# BT_3453 – Penicillin-binding protein in Bacteroides thetaiotaomicron

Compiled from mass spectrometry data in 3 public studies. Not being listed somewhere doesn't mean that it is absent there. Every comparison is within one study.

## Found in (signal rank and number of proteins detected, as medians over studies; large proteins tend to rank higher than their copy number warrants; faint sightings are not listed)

• cultured cells  #1200 of 1900 (1 study)

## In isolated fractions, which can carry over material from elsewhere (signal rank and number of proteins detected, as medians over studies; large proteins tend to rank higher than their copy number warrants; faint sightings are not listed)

• cultured cells, membranes  #680 of 3200 (1 study)

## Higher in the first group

• whole cells of Bacteroides thetaiotaomicron VPI-5482; rokA (glucokinase) deletion vs wild type: 2x (n=5)
• whole cells of Bacteroides thetaiotaomicron VPI-5482; rokA deletion in ppGpp0 background vs ppGpp0 alone: 1.7x (n=6)

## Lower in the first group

• Bacteroides thetaiotaomicron VPI-5482 cultures in minimal medium; mucin vs glucose as sole carbon source: 4.6x (n=3)